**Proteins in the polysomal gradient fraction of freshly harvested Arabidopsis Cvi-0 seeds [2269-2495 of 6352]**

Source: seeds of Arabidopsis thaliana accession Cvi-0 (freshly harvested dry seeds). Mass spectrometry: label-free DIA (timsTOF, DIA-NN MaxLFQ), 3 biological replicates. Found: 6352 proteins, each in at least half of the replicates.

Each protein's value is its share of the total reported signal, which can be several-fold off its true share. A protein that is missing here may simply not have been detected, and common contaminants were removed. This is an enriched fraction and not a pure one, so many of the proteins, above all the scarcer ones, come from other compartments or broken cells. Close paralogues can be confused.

| rank | gene | description | amount (ppm) |
| --- | --- | --- | --- |
| 2269 | At3g03920 | Putative H/ACA ribonucleoprotein complex subunit 1-like protein 1 | 45 |
| 2270 | PFP-ALPHA1 | Pyrophosphate--fructose 6-phosphate 1-phosphotransferase subunit alpha 1 | 45 |
| 2271 | GSA1/GSA2 | Glutamate-1-semialdehyde 2,1-aminomutase 1, chloroplastic | 45 |
| 2272 | TRA1A | Phosphatidylinositol 3-and 4-kinase family protein with FAT domain-containing protein | 45 |
| 2273 | At2g27680 | At2g27680/F15K20.22 | 45 |
| 2274 | HON4 | At3g18035 | 45 |
| 2275 | HIPP05 | Heavy metal-associated isoprenylated plant protein 5 | 45 |
| 2276 | B''ALPHA | Serine/threonine protein phosphatase 2A regulatory subunit B''alpha | 45 |
| 2277 | GASA3 | Gibberellin-regulated protein 3 | 45 |
| 2278 | At3g21600 | Senescence/dehydration-associated protein-like protein | 45 |
| 2279 | PUX5 | Plant UBX domain-containing protein 5 | 45 |
| 2280 | AAPT1 | Choline/ethanolaminephosphotransferase 1 | 45 |
| 2281 | AP22.17 | Late embryogenesis abundant (LEA) protein | 44 |
| 2282 | At1g48090 | Calcium-dependent lipid-binding family protein | 44 |
| 2283 | AHA9 | ATPase 9, plasma membrane-type | 44 |
| 2284 | TIC22 | Protein TIC 22, chloroplastic | 44 |
| 2285 | TOM2AH1 | Tetraspanin-20 | 44 |
| 2286 | At1g29980 | Uncharacterized protein T1P2.9 | 44 |
| 2287 | FREE1 | Protein FREE1 | 44 |
| 2288 | At5g59470 | Mannose-P-dolichol utilization defect 1 protein homolog 1 | 44 |
| 2289 | DEGP2 | Protease Do-like 2, chloroplastic | 44 |
| 2290 | ACX2 | Acyl-coenzyme A oxidase 2, peroxisomal | 44 |
| 2291 | F21O3.3 | glucan endo-1,3-beta-D-glucosidase | 44 |
| 2292 | ABCI8 | Iron-sulfur cluster assembly SufBD family protein ABCI8, chloroplastic | 44 |
| 2293 | At1g10310 | NADPH-dependent pterin aldehyde reductase | 44 |
| 2294 | HOS1 | E3 ubiquitin-protein ligase HOS1 | 44 |
| 2295 | At3g07300 | Translation initiation factor eIF2B subunit beta | 44 |
| 2296 | MUD21.12 | Ribosomal protein L25/Gln-tRNA synthetase, anti-codon-binding domain-containing protein | 44 |
| 2297 | GPAT9 | Glycerol-3-phosphate acyltransferase 9 | 44 |
| 2298 | T12C14_70 | Heme binding protein | 44 |
| 2299 | FAH | Fumarylacetoacetase | 44 |
| 2300 | IMK3 | Probable leucine-rich repeat receptor-like protein kinase IMK3 | 44 |
| 2301 | F1P2.180 | Phosphatidate cytidylyltransferase, mitochondrial | 44 |
| 2302 | CHY1 | 3-hydroxyisobutyryl-CoA hydrolase 1 | 44 |
| 2303 | CYP37 | Peptidyl-prolyl cis-trans isomerase CYP37, chloroplastic | 44 |
| 2304 | CYP71B6 | Cytochrome P450 71B6 | 44 |
| 2305 | EMB2444 | Splicing factor 3B subunit 4 | 44 |
| 2306 | GLDP2 | Glycine dehydrogenase (decarboxylating) 2, mitochondrial | 44 |
| 2307 | FIB1 | rRNA 2'-O-methyltransferase fibrillarin 1 | 44 |
| 2308 | SUR1 | S-alkyl-thiohydroximate lyase SUR1 | 44 |
| 2309 | MKK1/MKK2 | Mitogen-activated protein kinase kinase 1 | 44 |
| 2310 | At1g27090 | Glycine-rich protein | 44 |
| 2311 | MRF3 | MA3 DOMAIN-CONTAINING TRANSLATION REGULATORY FACTOR 3 | 44 |
| 2312 | At1g54290 | Protein translation factor SUI1 homolog 2 | 44 |
| 2313 | CCOAOMT1 | Caffeoyl-CoA O-methyltransferase 1 | 44 |
| 2314 | CYP23 | Peptidyl-prolyl cis-trans isomerase CYP23 | 44 |
| 2315 | AHL11 | AT-hook motif nuclear-localized protein 11 | 44 |
| 2316 | ATP6-2 | ATP synthase subunit a-2 | 44 |
| 2317 | MRSA2 | Peptide methionine sulfoxide reductase A2 | 44 |
| 2318 | IQD28 | Protein IQ-DOMAIN 28 | 44 |
| 2319 | LSF1 | Phosphoglucan phosphatase LSF1, chloroplastic | 44 |
| 2320 | RANGAP1 | RAN GTPase-activating protein 1 | 44 |
| 2321 | OFUT1 | O-fucosyltransferase 1 | 44 |
| 2322 | MOP10.6 | Outer membrane OMP85 family protein | 44 |
| 2323 | BAGP1 | BAG-associated GRAM protein 1 | 44 |
| 2324 | At5g07360 | Amidase family protein | 44 |
| 2325 | GULLO5 | L-gulonolactone oxidase 5 | 43 |
| 2326 | PBC1 | Proteasome subunit beta type-3-A | 43 |
| 2327 | MS3 | 5-methyltetrahydropteroyltriglutamate--homocysteine methyltransferase 3, chloroplastic | 43 |
| 2328 | At5g11900 | Translation machinery-associated protein 22 | 43 |
| 2329 | CML20 | Probable calcium-binding protein CML20 | 43 |
| 2330 | BCCP1 | Biotin carboxyl carrier protein of acetyl-CoA carboxylase 1, chloroplastic | 43 |
| 2331 | MAG5 | Protein transport protein SEC16A homolog | 43 |
| 2332 | VPS11 | Vacuolar protein-sorting-associated protein 11 homolog | 43 |
| 2333 | PDIL2-2 | Protein disulfide-isomerase like 2-2 | 43 |
| 2334 | VDAC4 | Mitochondrial outer membrane protein porin 4 | 43 |
| 2335 | At1g18700 | DNAJ heat shock N-terminal domain-containing protein | 43 |
| 2336 | At1g67420 | Zn-dependent exopeptidases superfamily protein | 43 |
| 2337 | At4g24330 | At4g24330 | 43 |
| 2338 | SSL4 | Protein STRICTOSIDINE SYNTHASE-LIKE 4 | 43 |
| 2339 | SCPL45 | Serine carboxypeptidase-like 45 | 43 |
| 2340 | RUS1 | Protein root UVB sensitive 1, chloroplastic | 43 |
| 2341 | CBSDUF4 | Putative DUF21 domain-containing protein At1g03270 | 43 |
| 2342 | GA2 | Ent-kaur-16-ene synthase, chloroplastic | 43 |
| 2343 | RRA2 | Arabinosyltransferase RRA2 | 43 |
| 2344 | RPS7C | Small ribosomal subunit protein eS7x | 43 |
| 2345 | At5g34940 | Heparanase-like protein 3 | 43 |
| 2346 | PHOS34 | Universal stress protein PHOS34 | 43 |
| 2347 | DREB2D | Dehydration-responsive element-binding protein 2D | 43 |
| 2348 | GNL1 | ARF guanine-nucleotide exchange factor GNL1 | 43 |
| 2349 | At4g23930 | Late embryogenesis abundant (LEA) hydroxyproline-rich glycoprotein family | 43 |
| 2350 | At4g01130 | GDSL esterase/lipase At4g01130 | 43 |
| 2351 | At1g07750 | At1g07750/F24B9_13 | 43 |
| 2352 | NUP133 | Nuclear pore complex protein NUP133 | 43 |
| 2353 | HMT-2 | Homocysteine S-methyltransferase 2 | 43 |
| 2354 | UNE2 | At1g78130 | 43 |
| 2355 | RER1C | Protein RER1C | 43 |
| 2356 | BAG7 | BAG family molecular chaperone regulator 7 | 43 |
| 2357 | RAR1 | Cysteine and histidine-rich domain-containing protein RAR1 | 43 |
| 2358 | PCP-LIKE | Small nuclear ribonucleoprotein E | 43 |
| 2359 | AMC4 | Metacaspase-4 | 42 |
| 2360 | F2N1.39-01 | Chitinase domain-containing protein 1 | 42 |
| 2361 | ERDJ3B | DnaJ protein ERDJ3B | 42 |
| 2362 | MEC18.18 | Aha1 domain-containing protein | 42 |
| 2363 | CSN7 | COP9 signalosome complex subunit 7 | 42 |
| 2364 | At3g63540 | Thylakoid lumenal 19 kDa protein, chloroplastic | 42 |
| 2365 | BXL6 | Probable beta-D-xylosidase 6 | 42 |
| 2366 | VHA-F | V-type proton ATPase subunit F | 42 |
| 2367 | PME51 | Probable pectinesterase/pectinesterase inhibitor 51 | 42 |
| 2368 | LSM3B/LSM3A | Sm-like protein LSM3B | 42 |
| 2369 | SMEK1 | Binding protein | 42 |
| 2370 | FOLD2 | Bifunctional protein FolD 2 | 42 |
| 2371 | rpl22 | Large ribosomal subunit protein uL22c | 42 |
| 2372 | At1g11905 | Endoplasmic reticulum transmembrane protein | 42 |
| 2373 | ATG8H | Autophagy-related protein 8h | 42 |
| 2374 | At1g32220 | Uncharacterized protein At1g32220, chloroplastic | 42 |
| 2375 | At4g27680 | 26S proteasome regulatory particle chain RPT6-like protein | 42 |
| 2376 | PREP2/PREP1 | Presequence protease 2, chloroplastic/mitochondrial | 42 |
| 2377 | NTMC2T6.1 | C2 domain-containing protein At1g53590 | 42 |
| 2378 | FUM1 | Fumarate hydratase 1, mitochondrial | 42 |
| 2379 | PRXIIC/PRXIIB | Peroxiredoxin-2C | 42 |
| 2380 | GNTI | Alpha-1,3-mannosyl-glycoprotein 2-beta-N-acetylglucosaminyltransferase | 42 |
| 2381 | SUVR5 | Histone-lysine N-methyltransferase SUVR5 | 42 |
| 2382 | F26K24.24 | F26K24.24 protein | 42 |
| 2383 | DHQS | 3-dehydroquinate synthase, chloroplastic | 42 |
| 2384 | At5g56590 | Glucan endo-1,3-beta-glucosidase 13 | 42 |
| 2385 | At3g26140 | Cellulase (Glycosyl hydrolase family 5) protein | 42 |
| 2386 | CYP71B17 | Cytochrome P450 71B17 | 42 |
| 2387 | FTSH12 | ATP-dependent zinc metalloprotease FTSH 12, chloroplastic | 42 |
| 2388 | M17 | Late embryogenesis abundant protein M17 | 42 |
| 2389 | At4g27720 | Molybdate-anion transporter | 42 |
| 2390 | GLL23 | Inactive GDSL esterase/lipase-like protein 23 | 42 |
| 2391 | NIFS1 | Cysteine desulfurase, mitochondrial | 41 |
| 2392 | CYS4 | Cysteine proteinase inhibitor 4 | 41 |
| 2393 | HGO | Homogentisate 1,2-dioxygenase | 41 |
| 2394 | At1g01350 | Zinc finger CCCH domain-containing protein 1 | 41 |
| 2395 | At2g35410 | Putative chloroplast RNA binding protein | 41 |
| 2396 | PRA1A1 | PRA1 family protein A1 | 41 |
| 2397 | At5g11960 | Probable magnesium transporter NIPA9 | 41 |
| 2398 | UGT89B1 | Flavonol 3-O-glucosyltransferase UGT89B1 | 41 |
| 2399 | RNS2 | Ribonuclease 2 | 41 |
| 2400 | ATPD | ATP synthase subunit delta, chloroplastic | 41 |
| 2401 | PSAT1 | Phosphoserine aminotransferase 1, chloroplastic | 41 |
| 2402 | At4g14600 | Bet1-like protein At4g14600 | 41 |
| 2403 | ATG8B | Autophagy-related protein 8b | 41 |
| 2404 | At3g07690 | Glycerol-3-phosphate dehydrogenase [NAD(+)] At3g07690, cytosolic | 41 |
| 2405 | At4g32285 | Probable clathrin assembly protein At4g32285 | 41 |
| 2406 | HSP70-3 | Heat shock 70 kDa protein 3 | 41 |
| 2407 | At1g65900 | At1g65900/F12P19_7 | 41 |
| 2408 | At1g09390 | GDSL esterase/lipase At1g09390 | 41 |
| 2409 | ZW10 | Centromere/kinetochore protein zw10 homolog | 41 |
| 2410 | rps7-A | Small ribosomal subunit protein uS7cz/uS7cy | 41 |
| 2411 | At5g51830 | Probable fructokinase-7 | 41 |
| 2412 | XXT2/XXT1 | Xyloglucan 6-xylosyltransferase 2 | 41 |
| 2413 | QPT | Nicotinate-nucleotide pyrophosphorylase [carboxylating], chloroplastic | 41 |
| 2414 | PEPR1 | Leucine-rich repeat receptor-like protein kinase PEPR1 | 41 |
| 2415 | PMRT15 | Protein arginine N-methyltransferase 1.5 | 41 |
| 2416 | VAMP712 | Vesicle-associated membrane protein 712 | 41 |
| 2417 | LPAT1 | 1-acyl-sn-glycerol-3-phosphate acyltransferase LPAT1, chloroplastic | 41 |
| 2418 | ILL1 | IAA-amino acid hydrolase ILR1-like 1 | 41 |
| 2419 | At3g61260 | Uncharacterized protein At3g61260 | 41 |
| 2420 | MDF20.5 | Isopentenyl-diphosphate delta-isomerase | 41 |
| 2421 | SKS1 | Monocopper oxidase-like protein SKS1 | 41 |
| 2422 | LUC7RL | Arginine-aspartate-rich RNA binding protein-like | 41 |
| 2423 | RLP51 | Receptor-like protein 51 | 41 |
| 2424 | SNF4 | Sucrose nonfermenting 4-like protein | 41 |
| 2425 | TTM1 | Inorganic pyrophosphatase TTM1 | 41 |
| 2426 | AAP1 | Amino acid permease 1 | 41 |
| 2427 | F24G24.80 | AT4g10280/F24G24_80 | 41 |
| 2428 | PDX2 | Probable pyridoxal 5'-phosphate synthase subunit PDX2 | 41 |
| 2429 | TOL1 | TOM1-like protein 1 | 41 |
| 2430 | ABCI6 | ABC transporter I family member 6, chloroplastic | 41 |
| 2431 | At1g49730 | Probable receptor-like protein kinase At1g49730 | 40 |
| 2432 | HOP2 | Hsp70-Hsp90 organizing protein 2 | 40 |
| 2433 | LSM2 | Sm-like protein LSM2 | 40 |
| 2434 | OXP1 | 5-oxoprolinase 1 | 40 |
| 2435 | CYC1-1 | Cytochrome c1 1, heme protein, mitochondrial | 40 |
| 2436 | At5g27470 | Serine--tRNA ligase, cytoplasmic | 40 |
| 2437 | At1g22280 | Probable protein phosphatase 2C 9 | 40 |
| 2438 | RBL | Protein REBELOTE | 40 |
| 2439 | At3g18940 | Proteasome assembly chaperone 2 | 40 |
| 2440 | At4g30010 | AT4g30010/F6G3_40 | 40 |
| 2441 | At5g17610 | At5g17610 | 40 |
| 2442 | BCCP2 | Biotin carboxyl carrier protein of acetyl-CoA carboxylase 2, chloroplastic | 40 |
| 2443 | At5g56900 | Zinc finger CCCH domain-containing protein 64 | 40 |
| 2444 | At1g14650 | Probable splicing factor 3A subunit 1 | 40 |
| 2445 | At4g35360 | At4g35360/F23E12_80 | 40 |
| 2446 | NPU | ATP-dependent helicase/deoxyribonuclease subunit B | 40 |
| 2447 | MTG10.17 | ATP-dependent Clp protease ATP-binding subunit | 40 |
| 2448 | At1g35220 | FAM91 carboxy-terminus protein | 40 |
| 2449 | PAE11 | Pectin acetylesterase 11 | 40 |
| 2450 | SBT1.6 | Subtilisin-like protease SBT1.6 | 40 |
| 2451 | PDP3 | PWWP domain-containing protein 3 | 40 |
| 2452 | DEK4 | DEK domain-containing chromatin-associated protein 4 | 40 |
| 2453 | DCP2 | mRNA-decapping enzyme subunit 2 | 40 |
| 2454 | At2g25940 | Vacuolar-processing enzyme alpha-isozyme | 40 |
| 2455 | SAL1 | 3'(2'),5'-bisphosphate nucleotidase 1 | 40 |
| 2456 | PBB2 | Proteasome subunit beta type-7-B | 40 |
| 2457 | BOU | Mitochondrial carnitine/acylcarnitine carrier-like protein | 40 |
| 2458 | AHL15 | AT-hook motif nuclear-localized protein 15 | 40 |
| 2459 | QUA3 | Probable pectin methyltransferase QUA3 | 40 |
| 2460 | PRP39 |  | 40 |
| 2461 | VPS54 | Vacuolar protein sorting-associated protein 54, chloroplastic | 40 |
| 2462 | RBSK | Ribokinase | 40 |
| 2463 | SHM2 | Serine hydroxymethyltransferase 2, mitochondrial | 40 |
| 2464 | HXK3 | Hexokinase-3 | 40 |
| 2465 | At2g38000 | Chaperone protein dnaJ-like protein | 40 |
| 2466 | SUC3 | Sucrose transport protein SUC3 | 40 |
| 2467 | VTC4 | Inositol-phosphate phosphatase | 40 |
| 2468 | At3g25290 | Cytochrome b561 and DOMON domain-containing protein At3g25290 | 40 |
| 2469 | At5g56730 | Zinc protease PQQL-like | 40 |
| 2470 | DL4565C | AT4g17070/dl4565c | 40 |
| 2471 | AHL13 | AT-hook motif nuclear-localized protein 13 | 40 |
| 2472 | MIP2 | MAG2-interacting protein 2 | 39 |
| 2473 | At2g40980 | Protein kinase superfamily protein | 39 |
| 2474 | DEK3 | DEK domain-containing chromatin-associated protein 3 | 39 |
| 2475 | AXR1 | NEDD8-activating enzyme E1 regulatory subunit AXR1 | 39 |
| 2476 | PATL1 | Patellin-1 | 39 |
| 2477 | ACO2 | Aconitate hydratase 2, mitochondrial | 39 |
| 2478 | UGT84A2 | UDP-glycosyltransferase 84A2 | 39 |
| 2479 | At2g18330 | AAA-type ATPase family protein | 39 |
| 2480 | WHY1 | Single-stranded DNA-binding protein WHY1, chloroplastic | 39 |
| 2481 | PPD7 | PsbP domain-containing protein 7, chloroplastic | 39 |
| 2482 | FLK | Flowering locus K homology domain | 39 |
| 2483 | SUS1 | Sucrose synthase 1 | 39 |
| 2484 | Y3IP1 | Ycf3-interacting protein 1, chloroplastic | 39 |
| 2485 | DL4250W | At4g16450 | 39 |
| 2486 | SCPL26 | Serine carboxypeptidase-like 26 | 39 |
| 2487 | TOPP8 | Serine/threonine-protein phosphatase PP1 isozyme 8 | 39 |
| 2488 | At3g15890 | PTI1-like tyrosine-protein kinase At3g15890 | 39 |
| 2489 | At3g27570 | Sucrase/ferredoxin-like family protein | 39 |
| 2490 | RBL19 | Rhomboid-like protein 19 | 39 |
| 2491 | ICMEL2 | Probable isoprenylcysteine alpha-carbonyl methylesterase ICMEL2 | 39 |
| 2492 | DTX13 | Protein DETOXIFICATION 13 | 39 |
| 2493 | B''BETA/B''GAMMA | Serine/threonine protein phosphatase 2A regulatory subunit B''beta | 39 |
| 2494 | At3g07010 | Probable pectate lyase 8 | 39 |
| 2495 | MED23 | Mediator of RNA polymerase II transcription subunit 23 | 39 |